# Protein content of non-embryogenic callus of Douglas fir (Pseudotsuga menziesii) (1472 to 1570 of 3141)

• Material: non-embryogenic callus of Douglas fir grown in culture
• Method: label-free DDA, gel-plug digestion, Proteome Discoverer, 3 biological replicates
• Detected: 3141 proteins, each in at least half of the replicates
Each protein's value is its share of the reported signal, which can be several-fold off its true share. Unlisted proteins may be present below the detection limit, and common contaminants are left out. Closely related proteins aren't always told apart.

| gene or accession | protein | amount (ppm) | found in |
| --- | --- | --- | --- |
| PSME_00023289-RA | dynamin-related protein 1E | 95 | 3/3 |
| PSME_00034692-RA | DEAD-box ATP-dependent RNA helicase 37-like | 95 | 3/3 |
| PSME_00001460-RA | ATP-dependent Clp protease proteolytic subunit 3, chloroplastic | 94 | 3/3 |
| PSME_00007509-RA | phosphoglycerate mutase-like protein 1 | 94 | 3/3 |
| PSME_00014217-RA | low-temperature-induced cysteine proteinase | 94 | 3/3 |
| PSME_00012895-RA | purple acid phosphatase 15 | 94 | 3/3 |
| PSME_00003586-RA | probable phosphoribosylformylglycinamidine synthase, chloroplastic/mitochondrial | 94 | 3/3 |
| PSME_00010325-RA | probable 3-hydroxyacyl-CoA dehydrogenase F54C8.1 | 94 | 3/3 |
| PSME_00027723-RA | aldehyde dehydrogenase family 3 member H1-like isoform X2 | 93 | 3/3 |
| PSME_00026861-RA | pectinesterase-like | 93 | 3/3 |
| PSME_00001492-RA | la protein 1 | 93 | 3/3 |
| PSME_00009173-RA | protein TIC110, chloroplastic-like | 93 | 3/3 |
| PSME_00025089-RA | L-ascorbate peroxidase 3, peroxisomal | 93 | 3/3 |
| PSME_00032520-RA | thaumatin-like protein 1 | 93 | 3/3 |
| PSME_00008851-RA | endoglucanase 6 | 93 | 3/3 |
| PSME_00030822-RA | peptide-N4-(N-acetyl-beta-glucosaminyl)asparagine amidase A-like isoform X2 | 93 | 3/3 |
| PSME_00039516-RA | primary amine oxidase | 92 | 3/3 |
| PSME_00005413-RA | NPL4-like protein 1 | 92 | 3/3 |
| PSME_00001470-RA | proline synthase co-transcribed bacterial homolog protein isoform X2 | 92 | 3/3 |
| PSME_00042852-RA | thymidylate kinase isoform X2 | 91 | 3/3 |
| PSME_00025221-RA | vesicle-associated protein 1-2 | 91 | 3/3 |
| PSME_00017977-RA | translation machinery-associated protein 22 | 91 | 3/3 |
| PSME_00026766-RA | RNA demethylase ALKBH5-like | 91 | 3/3 |
| PSME_00039135-RA | alpha-soluble NSF attachment protein-like | 91 | 3/3 |
| PSME_00031680-RA | delta-aminolevulinic acid dehydratase, chloroplastic isoform X1 | 91 | 3/3 |
| PSME_00008213-RA | histone H2A.1 | 91 | 3/3 |
| PSME_00032742-RA | DNA binding protein | 90 | 3/3 |
| PSME_00010312-RA | pyruvate dehydrogenase, putative | 90 | 3/3 |
| PSME_00020687-RA | Periplasmic beta-glucosidase | 90 | 3/3 |
| PSME_00018767-RA | acetyl-CoA carboxylase beta subunit (chloroplast) | 90 | 3/3 |
| PSME_00035333-RA | NADH--cytochrome b5 reductase 1-like | 90 | 3/3 |
| PSME_00046089-RA | UDP-glycosyltransferase 73C3-like | 90 | 3/3 |
| PSME_00029137-RA | not_annotated | 90 | 3/3 |
| PSME_00018679-RA | 70 kDa peptidyl-prolyl isomerase-like isoform X1 | 89 | 3/3 |
| PSME_00048091-RA | hydroquinone glucosyltransferase-like | 89 | 3/3 |
| PSME_00053276-RA | heterogeneous nuclear ribonucleoprotein 1-like | 89 | 3/3 |
| PSME_00000880-RA | Succinate dehydrogenase 5 | 89 | 3/3 |
| PSME_00052927-RA | ubiquitin-conjugating enzyme E2 5A-like | 89 | 3/3 |
| PSME_00037499-RA | 37S ribosomal protein S9, mitochondrial | 88 | 3/3 |
| PSME_00011419-RA | 14-3-3-like protein GF14 iota | 88 | 3/3 |
| PSME_00005540-RA | probably inactive leucine-rich repeat receptor-like protein kinase IMK2 | 88 | 3/3 |
| PSME_00047031-RA | ras-related protein Rab11A | 88 | 3/3 |
| PSME_00031044-RA | dnaJ protein homolog 2-like | 88 | 3/3 |
| PSME_00001427-RA | short-chain dehydrogenase/reductase family protein | 88 | 3/3 |
| PSME_00000946-RA | 4-hydroxy-3-methylbut-2-en-1-yl diphosphate synthase, chloroplastic | 88 | 3/3 |
| PSME_00037875-RA | protein DJ-1 homolog B | 88 | 3/3 |
| PSME_00007283-RA | Cullin-associated and neddylation dissociated | 87 | 3/3 |
| PSME_00004761-RA | salicylate carboxymethyltransferase | 87 | 3/3 |
| PSME_00021033-RA | ubiquitin receptor RAD23d | 87 | 3/3 |
| PSME_00000477-RA | chaperone protein ClpB1 | 87 | 3/3 |
| PSME_00007206-RA | protein BONZAI 1-like | 87 | 3/3 |
| PSME_00011872-RA | Fatty acid biosynthesis 1 isoform 1 | 87 | 3/3 |
| PSME_00044122-RA | serine-threonine kinase receptor-associated protein-like | 87 | 3/3 |
| PSME_00052218-RA | probable polygalacturonase non-catalytic subunit JP650 | 87 | 3/3 |
| PSME_00048815-RA | DNA-directed RNA polymerases II, IV and V subunit 3 | 87 | 3/3 |
| PSME_00037078-RA | D-amino-acid transaminase, chloroplastic | 87 | 3/3 |
| PSME_00001084-RA | probable serine/threonine-protein kinase At4g35230 | 86 | 3/3 |
| PSME_00031061-RA | outer envelope pore protein 37, chloroplastic | 86 | 3/3 |
| PSME_00047514-RA | non-specific lipid-transfer protein 4 | 86 | 3/3 |
| PSME_00031100-RA | cyclic phosphodiesterase | 86 | 3/3 |
| PSME_00019029-RA | phosphoribosylaminoimidazole carboxylase, chloroplastic | 86 | 3/3 |
| PSME_00040920-RA | histone H4-like | 85 | 3/3 |
| PSME_00021432-RA |  | 85 | 3/3 |
| PSME_00007528-RA | universal stress protein A-like protein | 85 | 3/3 |
| PSME_00000598-RA | putative protease Do-like 14 | 85 | 3/3 |
| PSME_00033145-RA | 40S ribosomal protein S15 isoform X2 | 85 | 3/3 |
| PSME_00021898-RA | beta-D-xylosidase 4-like | 85 | 3/3 |
| PSME_00027074-RA | glucan endo-1,3-beta-glucosidase 8-like | 85 | 3/3 |
| PSME_00040346-RA | probable histone H2A.5 | 85 | 2/3 |
| PSME_00014934-RA | aspartic proteinase Asp1 | 84 | 3/3 |
| PSME_00001062-RA | aspartate carbamoyltransferase, chloroplastic | 84 | 3/3 |
| PSME_00041897-RA | Bifunctional aspartokinase/homoserine dehydrogenase | 84 | 3/3 |
| PSME_00030199-RA |  | 84 | 3/3 |
| PSME_00021849-RA | glycine-rich protein DOT1 | 84 | 3/3 |
| PSME_00020701-RA | 60S ribosomal protein L14-1 | 84 | 3/3 |
| PSME_00041868-RA | LIM domain-containing protein WLIM2b isoform X1 | 84 | 3/3 |
| PSME_00022064-RA | cyprosin | 84 | 3/3 |
| PSME_00041836-RA | electron transfer flavoprotein subunit beta, mitochondrial | 84 | 3/3 |
| PSME_00037400-RA | adenylosuccinate lyase-like | 84 | 3/3 |
| PSME_00027238-RA | plant UBX domain-containing protein 8-like | 84 | 3/3 |
| PSME_00029794-RA | Periplasmic beta-glucosidase | 84 | 3/3 |
| PSME_00007384-RA | dihydroflavonol-4-reductase-like | 84 | 3/3 |
| PSME_00015941-RA | glutathione S-transferase DHAR2-like | 83 | 3/3 |
| PSME_00022629-RA | beta-hexosaminidase 2 | 83 | 3/3 |
| PSME_00035517-RA | coatomer subunit epsilon-1 | 83 | 3/3 |
| PSME_00014377-RA | glutathione-s-transferase theta, gst, putative | 83 | 3/3 |
| PSME_00049880-RA | nuclear pore complex protein NUP93A | 83 | 3/3 |
| PSME_00022759-RA | quinone oxidoreductase-like protein 2 homolog | 82 | 3/3 |
| PSME_00001916-RA | thiol protease aleurain-like | 82 | 3/3 |
| PSME_00018905-RA | jasmonate O-methyltransferase-like | 82 | 3/3 |
| PSME_00054019-RA | probable cinnamyl alcohol dehydrogenase 1 | 82 | 3/3 |
| PSME_00003922-RA | serine carboxypeptidase 1 | 82 | 3/3 |
| PSME_00048085-RA | acetylglutamate kinase, chloroplastic isoform X3 | 82 | 3/3 |
| PSME_00025838-RA | proliferating cell nuclear antigen | 82 | 3/3 |
| PSME_00056854-RA | glycylpeptide N-tetradecanoyltransferase 1 | 82 | 3/3 |
| PSME_00034021-RA | NECAP-like protein CG9132 | 82 | 3/3 |
| PSME_00011464-RA | mitogen-activated protein kinase 1-like | 81 | 3/3 |
| PSME_00034584-RA | serine/threonine-protein phosphatase PP1 isoform X1 | 81 | 3/3 |
| PSME_00024602-RA | patellin-3 | 81 | 3/3 |